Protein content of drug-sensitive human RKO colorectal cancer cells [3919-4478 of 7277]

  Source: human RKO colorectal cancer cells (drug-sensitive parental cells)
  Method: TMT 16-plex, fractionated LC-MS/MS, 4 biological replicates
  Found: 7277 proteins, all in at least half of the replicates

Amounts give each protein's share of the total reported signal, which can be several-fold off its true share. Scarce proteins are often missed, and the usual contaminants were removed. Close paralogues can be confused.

MRPL19: 17 ppm; POGLUT1: 17 ppm; ACP2: 17 ppm; TNIP1: 17 ppm; TBC1D2B: 17 ppm; CAMLG: 17 ppm; ACOX3: 17 ppm; MRPL52: 17 ppm; TAX1BP1: 17 ppm; URI1: 17 ppm; C6orf89: 17 ppm.
TENT4B: 17 ppm; INTS10: 17 ppm; CTU1: 17 ppm; MAP2K4: 17 ppm; EXT2: 17 ppm; SNF8: 17 ppm; NCOA3: 17 ppm; TAF7: 17 ppm; DGCR8: 17 ppm; UCK1: 17 ppm; LCMT1: 17 ppm.
EPPK1: 17 ppm; HSCB: 17 ppm; AUH: 17 ppm; NADK2: 17 ppm; NRP1: 17 ppm; RFX5: 17 ppm; SH3BGRL2: 17 ppm; ABLIM1: 17 ppm; LSM5: 17 ppm; SLC39A14: 17 ppm; SPATS2: 16 ppm.
C15orf40: 16 ppm; TGFB1I1: 16 ppm; AMBRA1: 16 ppm; MTFP1: 16 ppm; PLK1: 16 ppm; HLCS: 16 ppm; SYNE1: 16 ppm; PPP1R11: 16 ppm; DIP2B: 16 ppm; MCUB: 16 ppm; ANO6: 16 ppm.
PKN2: 16 ppm; PPP2R2D: 16 ppm; RSRC2: 16 ppm; STX18: 16 ppm; HIBCH: 16 ppm; OSBPL3: 16 ppm; TOM1L1: 16 ppm; CAMK1D: 16 ppm; VIPAS39: 16 ppm; VMA12: 16 ppm; RAP2B: 16 ppm.
TAB1: 16 ppm; SDHAF3: 16 ppm; STX17: 16 ppm; PIP4P2: 16 ppm; IFRD2: 16 ppm; ERI3: 16 ppm; ANKRD13A: 16 ppm; GLA: 16 ppm; GPR89A: 16 ppm; SLC12A2: 16 ppm; GON7: 16 ppm.
HSDL1: 16 ppm; TRABD: 16 ppm; RNF169: 16 ppm; LRRC14: 16 ppm; IRF2BPL: 16 ppm; CDIPT: 16 ppm; MGA: 16 ppm; MARK2: 16 ppm; USP28: 16 ppm; CEP135: 16 ppm; ZMYM4: 16 ppm.
ATAD1: 16 ppm; TIFA: 16 ppm; PLXNA1: 16 ppm; NCOA2: 16 ppm; CYFIP2: 16 ppm; GOLPH3L: 16 ppm; TOM1: 16 ppm; ZNF687: 16 ppm; TBC1D1: 16 ppm; LMBRD1: 16 ppm; ZNF768: 16 ppm.
SLC25A25: 16 ppm; ZNF451: 16 ppm; ALAS1: 16 ppm; WARS2: 16 ppm; JMY: 16 ppm; EFNB2: 16 ppm; INTS14: 16 ppm; ZFYVE16: 16 ppm; TIMM17A: 16 ppm; C11orf54: 16 ppm; POLR3B: 16 ppm.
FAM114A1: 16 ppm; GPAT4: 16 ppm; ELL2: 16 ppm; STRIP2: 16 ppm; C18orf21: 16 ppm; VIRMA: 16 ppm; NISCH: 16 ppm; NDC1: 15 ppm; ZNHIT6: 15 ppm; ARID1B: 15 ppm; UBR1: 15 ppm.
EAPP: 15 ppm; EIF2AK4: 15 ppm; KATNB1: 15 ppm; ME3: 15 ppm; SHANK1: 15 ppm; NEDD4L: 15 ppm; LRRFIP2: 15 ppm; NTHL1: 15 ppm; UBE2L5: 15 ppm; PLCG2: 15 ppm; POGLUT3: 15 ppm.
TPRKB: 15 ppm; ARRB1: 15 ppm; PYM1: 15 ppm; MRPS24: 15 ppm; DENND1A: 15 ppm; HECTD3: 15 ppm; LYSMD2: 15 ppm; RAD51AP1: 15 ppm; UCHL3: 15 ppm; NENF: 15 ppm; GTPBP3: 15 ppm.
NAB2: 15 ppm; TAOK2: 15 ppm; MMAA: 15 ppm; MTMR12: 15 ppm; MFN2: 15 ppm; TRIM16: 15 ppm; NT5E: 15 ppm; WASHC4: 15 ppm; ZHX3: 15 ppm; SKIC2: 15 ppm; NDUFA1: 15 ppm.
EIF1AD: 15 ppm; NCSTN: 15 ppm; MRPL10: 15 ppm; POLR2C: 15 ppm; NXT2: 15 ppm; ZNF148: 15 ppm; KIF20A: 15 ppm; SMG8: 15 ppm; MVB12A: 15 ppm; BID: 15 ppm; GFER: 15 ppm.
PLEKHJ1: 15 ppm; IFT27: 15 ppm; GNAQ: 15 ppm; RNF167: 15 ppm; DNAJB6: 15 ppm; ABCB10: 15 ppm; PTAR1: 15 ppm; ZCCHC8: 15 ppm; TMEM192: 15 ppm; SNX4: 15 ppm; HYPK: 15 ppm.
EGLN1: 15 ppm; MRPL18: 15 ppm; SURF1: 15 ppm; TMEM209: 15 ppm; ZNHIT3: 15 ppm; NFRKB: 15 ppm; CRADD: 15 ppm; ELMOD2: 15 ppm; ANGPTL4: 15 ppm; ATP6V1F: 15 ppm; PRIM2: 15 ppm.
NOL12: 15 ppm; IFT25: 15 ppm; MTA3: 15 ppm; AKAP11: 15 ppm; ISOC2: 15 ppm; EIF2D: 15 ppm; WDR45B: 15 ppm; KCMF1: 15 ppm; MED20: 15 ppm; SMAP1: 15 ppm; NCOA7: 15 ppm.
UBE2H: 15 ppm; ZCCHC9: 15 ppm; MED27: 15 ppm; SNX16: 15 ppm; UQCR10: 15 ppm; SPG21: 15 ppm; CHEK1: 15 ppm; TLK1: 15 ppm; AKR7A3: 15 ppm; GTPBP2: 15 ppm; ARFIP2: 15 ppm.
DHX8: 15 ppm; CTDSPL2: 15 ppm; DCAF5: 15 ppm; PDK3: 15 ppm; BBX: 15 ppm; ARG2: 15 ppm; POLR3G: 15 ppm; SOX11: 15 ppm; C5orf22: 15 ppm; SETDB1: 14 ppm; BIRC2: 14 ppm.
NCAPH2: 14 ppm; TMEM33: 14 ppm; PRMT7: 14 ppm; RPS6KA4: 14 ppm; STEEP1: 14 ppm; TMED1: 14 ppm; TGFB1: 14 ppm; EIF4EBP1: 14 ppm; RBM15B: 14 ppm; NUB1: 14 ppm; DCTN6: 14 ppm.
GINS1: 14 ppm; SLC25A33: 14 ppm; KIDINS220: 14 ppm; TEAD1: 14 ppm; ARMH3: 14 ppm; MINPP1: 14 ppm; POLB: 14 ppm; ZDHHC5: 14 ppm; TRIM21: 14 ppm; CEBPZOS: 14 ppm; MORF4L1: 14 ppm.
TMEM41A: 14 ppm; NAA30: 14 ppm; SIRT1: 14 ppm; TAMM41: 14 ppm; MRPS14: 14 ppm; SAMD1: 14 ppm; PKP3: 14 ppm; TGFBRAP1: 14 ppm; ATRN: 14 ppm; DOCK1: 14 ppm; RASAL2: 14 ppm.
ARHGAP5: 14 ppm; FAM20B: 14 ppm; ARK2N: 14 ppm; STRN4: 14 ppm; CHDH: 14 ppm; CEBPG: 14 ppm; PPP6R2: 14 ppm; MB21D2: 14 ppm; SMC6: 14 ppm; RXRB: 14 ppm; PIPSL: 14 ppm.
YIPF4: 14 ppm; TAF12: 14 ppm; STXBP2: 14 ppm; CASP7: 14 ppm; IL32: 14 ppm; TAF6L: 14 ppm; RNF123: 14 ppm; MYO1E: 14 ppm; PIAS2: 14 ppm; LDAF1: 14 ppm; RPAP1: 14 ppm.
C2orf49: 14 ppm; MRPL50: 14 ppm; ANKS1A: 14 ppm; FNTA: 14 ppm; SNUPN: 14 ppm; SMARCAD1: 14 ppm; UBAC1: 14 ppm; RANBP10: 14 ppm; NFKBIB: 14 ppm; NGLY1: 14 ppm; CRYL1: 14 ppm.
MAGED1: 14 ppm; NSUN4: 14 ppm; TRIO: 14 ppm; CBLB: 14 ppm; GOLT1B: 14 ppm; NOTCH1: 14 ppm; POLR2F: 14 ppm; TYW5: 14 ppm; BRCC3: 14 ppm; INTS8: 14 ppm; PRNP: 14 ppm.
GTPBP6: 14 ppm; MCM3AP: 14 ppm; PI4KA: 14 ppm; WBP4: 14 ppm; KDSR: 14 ppm; CHPF2: 14 ppm; NCAPG2: 13 ppm; STAT5A: 13 ppm; BRI3BP: 13 ppm; NUMB: 13 ppm; THEM4: 13 ppm.
OSBPL9: 13 ppm; TAF5L: 13 ppm; GGA2: 13 ppm; SBF1: 13 ppm; RAB3B: 13 ppm; ZFP37: 13 ppm; SEPHS2: 13 ppm; AP1AR: 13 ppm; SMARCAL1: 13 ppm; VPS37B: 13 ppm; PPP2R1B: 13 ppm.
PDK1: 13 ppm; ACTR6: 13 ppm; REEP6: 13 ppm; MTF2: 13 ppm; GDPD1: 13 ppm; PHLDA2: 13 ppm; KAT7: 13 ppm; BRAP: 13 ppm; CHUK: 13 ppm; UBQLN4: 13 ppm; PCNT: 13 ppm.
MRPL54: 13 ppm; ZNF24: 13 ppm; SRSF8: 13 ppm; EEFSEC: 13 ppm; AKT1S1: 13 ppm; PLEKHO2: 13 ppm; SSH3: 13 ppm; FIBP: 13 ppm; GDE1: 13 ppm; TDRKH: 13 ppm; EGFL7: 13 ppm.
DDAH2: 13 ppm; COQ6: 13 ppm; TMEM185A: 13 ppm; G0S2: 13 ppm; EVPL: 13 ppm; NCAPD3: 13 ppm; SNX33: 13 ppm; TMEM65: 13 ppm; PI4KB: 13 ppm; NSD3: 13 ppm; EXOC2: 13 ppm.
STARD3: 13 ppm; APH1A: 13 ppm; MRPL43: 13 ppm; PIN4: 13 ppm; RAP1A: 13 ppm; GNPAT: 13 ppm; SIRT6: 13 ppm; TUBGCP4: 13 ppm; SREK1IP1: 13 ppm; TWNK: 13 ppm; DYNLL2: 13 ppm.
DST: 13 ppm; MAX: 13 ppm; TADA3: 13 ppm; USF1: 13 ppm; STK39: 13 ppm; SLC9A7: 13 ppm; LYZ: 13 ppm; MYSM1: 13 ppm; ADAM15: 13 ppm; RPTOR: 13 ppm; MTHFSD: 13 ppm.
PUM2: 13 ppm; RAPGEF1: 13 ppm; PLS1: 13 ppm; ECD: 13 ppm; ECT2: 13 ppm; SLC2A6: 13 ppm; XIAP: 13 ppm; POLE4: 13 ppm; KBTBD8: 13 ppm; CDAN1: 13 ppm; NSMCE1: 13 ppm.
STK38L: 13 ppm; CEP55: 13 ppm; DGLUCY: 13 ppm; BLOC1S4: 13 ppm; NDUFB1: 13 ppm; SIN3B: 13 ppm; MIB1: 13 ppm; POMP: 13 ppm; VPS51: 13 ppm; KIF16B: 13 ppm; YBEY: 13 ppm.
LGALS8: 13 ppm; PKMYT1: 13 ppm; STARD7: 13 ppm; SNAPIN: 12 ppm; COMMD10: 12 ppm; TCEAL4: 12 ppm; FTH1: 12 ppm; CDK13: 12 ppm; SUDS3: 12 ppm; CLN6: 12 ppm; NFAT5: 12 ppm.
TRUB2: 12 ppm; PCCB: 12 ppm; MED23: 12 ppm; COA1: 12 ppm; TRIM41: 12 ppm; ATP13A3: 12 ppm; CRACR2A: 12 ppm; NME6: 12 ppm; DCAF11: 12 ppm; DENND4A: 12 ppm; GDF15: 12 ppm.
CDK6: 12 ppm; HINT2: 12 ppm; CIT: 12 ppm; BORCS5: 12 ppm; TSC2: 12 ppm; MKRN3: 12 ppm; TUBB6: 12 ppm; LYRM4: 12 ppm; RAC3: 12 ppm; DHTKD1: 12 ppm; SENP1: 12 ppm.
CLP1: 12 ppm; HELZ2: 12 ppm; HMGN3: 12 ppm; COQ8A: 12 ppm; INO80: 12 ppm; CNTNAP1: 12 ppm; SDR39U1: 12 ppm; TAF1: 12 ppm; FDX1: 12 ppm; USP25: 12 ppm; SLC30A1: 12 ppm.
FBXO7: 12 ppm; SH3KBP1: 12 ppm; LIPA: 12 ppm; SCRN3: 12 ppm; EIF2B5: 12 ppm; CEP85: 12 ppm; MRPL9: 12 ppm; MCL1: 12 ppm; WDR4: 12 ppm; RAB23: 12 ppm; MEAF6: 12 ppm.
SPINDOC: 12 ppm; CCNL2: 12 ppm; AXL: 12 ppm; NFX1: 12 ppm; RBMX2: 12 ppm; UBN2: 12 ppm; STX16: 12 ppm; NSD2: 12 ppm; DNTTIP1: 12 ppm; HEATR5B: 12 ppm; PPP1R21: 12 ppm.
DNAJC30: 12 ppm; TADA1: 12 ppm; ZNF655: 12 ppm; PRKAR1B: 12 ppm; KAT8: 12 ppm; TMED3: 12 ppm; CLPTM1: 12 ppm; ZNF318: 12 ppm; LIMCH1: 12 ppm; RAMAC: 12 ppm; PLEKHA5: 12 ppm.
FCHSD1: 12 ppm; RAB4A: 12 ppm; REEP3: 12 ppm; ISG20: 12 ppm; ZNF592: 12 ppm; IRAK4: 12 ppm; GNB1L: 12 ppm; GPRIN1: 12 ppm; CAMK1: 12 ppm; TIMM8A: 12 ppm; TTF1: 12 ppm.
TAOK3: 12 ppm; IFT74: 12 ppm; SRGAP1: 12 ppm; GPAA1: 12 ppm; LAGE3: 12 ppm; RUNX2: 12 ppm; ARHGAP45: 12 ppm; AP3S1: 12 ppm; IREB2: 12 ppm; TMEM186: 12 ppm; MRPL53: 12 ppm.
GALNS: 12 ppm; CRIP2: 11 ppm; KDELR1: 11 ppm; ZFAND6: 11 ppm; PTTG1: 11 ppm; ALCAM: 11 ppm; TUBB2A: 11 ppm; KIAA1191: 11 ppm; GPALPP1: 11 ppm; FMNL2: 11 ppm; MT-ATP6: 11 ppm.
RAD17: 11 ppm; ATAD5: 11 ppm; CCDC167: 11 ppm; CAMSAP1: 11 ppm; CHD2: 11 ppm; PROS1: 11 ppm; GOSR2: 11 ppm; EGFR: 11 ppm; MSRA: 11 ppm; FAM83G: 11 ppm; LIN54: 11 ppm.
NDUFB11: 11 ppm; COQ7: 11 ppm; ZNF292: 11 ppm; EGR1: 11 ppm; FKBP11: 11 ppm; ATRAID: 11 ppm; TSC22D1: 11 ppm; GUF1: 11 ppm; SIRPA: 11 ppm; MINDY3: 11 ppm; FBXO6: 11 ppm.
HAUS5: 11 ppm; SNAPC4: 11 ppm; BCR: 11 ppm; NEIL2: 11 ppm; VKORC1: 11 ppm; ATG101: 11 ppm; GINS4: 11 ppm; EPHB2: 11 ppm; PRMT9: 11 ppm; MON2: 11 ppm; DSN1: 11 ppm.
ZFX: 11 ppm; SUN2: 11 ppm; ABCB6: 11 ppm; MT-ND4: 11 ppm; CMTM6: 11 ppm; RHOT1: 11 ppm; SOS1: 11 ppm; UPF3B: 11 ppm; BRAF: 11 ppm; TRIM14: 11 ppm; CHCHD1: 11 ppm.
NMT2: 11 ppm; TOP3B: 11 ppm; RALGAPB: 11 ppm; ATE1: 11 ppm; AURKA: 11 ppm; DNAJC21: 11 ppm; TSC22D4: 11 ppm; MET: 11 ppm; ERICH5: 11 ppm; SPINT1: 11 ppm; COG2: 11 ppm.
ARL8A: 11 ppm; ORC4: 11 ppm; INTS4: 11 ppm; HSF1: 11 ppm; WDR91: 11 ppm; CDC45: 11 ppm; PEX13: 11 ppm; MLLT1: 11 ppm; FBRSL1: 11 ppm; SIAE: 11 ppm.